**I79_020939 (Nodal modulator 1) in Cricetulus griseus**

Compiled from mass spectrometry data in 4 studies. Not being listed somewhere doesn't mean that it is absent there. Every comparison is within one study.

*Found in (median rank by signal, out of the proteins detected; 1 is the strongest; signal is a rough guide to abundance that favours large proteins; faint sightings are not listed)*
CHO-K1GS cells | rank 520 of 4700 (1 study)
CHO-K1 cells | rank 1000 of 4400 (3 studies, 630 to 1700)

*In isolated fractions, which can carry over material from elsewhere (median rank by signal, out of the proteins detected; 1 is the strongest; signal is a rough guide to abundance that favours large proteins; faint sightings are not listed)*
CHO cells, subcellular fractions pooled | rank 900 of 4600 (1 study)